**Os04g0482800 Os04g0482800 protein, Oryza sativa**

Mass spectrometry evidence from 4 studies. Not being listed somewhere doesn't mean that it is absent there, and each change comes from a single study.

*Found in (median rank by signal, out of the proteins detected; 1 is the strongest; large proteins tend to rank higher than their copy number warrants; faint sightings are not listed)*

leaf [no. 1700 of 7000 (2 studies, 1400 to 2100)]
seedling [no. 1800 of 4200 (1 study)]
shoot (Oryza sativa with Rhizoctonia solani) [no. 2100 of 4300 (1 study)]
shoot [no. 2100 of 4300 (1 study)]

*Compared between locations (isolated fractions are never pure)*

Oryza sativa; seed vs leaf: 5.8-fold higher (n=3)